Fucoxanthin

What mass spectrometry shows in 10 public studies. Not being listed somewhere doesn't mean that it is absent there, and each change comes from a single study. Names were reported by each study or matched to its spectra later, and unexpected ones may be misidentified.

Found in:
* stromatolite (microbial community) — 2 studies
* stomach digesta (Kyphosus) — 1 study
* foregut and midgut (Kyphosus hawaiiensis) — 1 study
* hindgut (Kyphosus hawaiiensis) — 1 study
* hindgut (Kyphosus sandwicensis) — 1 study
* foregut and midgut (Kyphosus vaigiensis) — 1 study
* thallus (Macrocystis) — 1 study
* cultured cells (Pseudo-nitzschia cuspidata) — 1 study
* cultured cells (Pseudo-nitzschia multistriata) — 1 study
* coastal seawater (microbial community) — 1 study
* ocean sediment (microbial community) — 1 study
* seawater (microbial community) — 1 study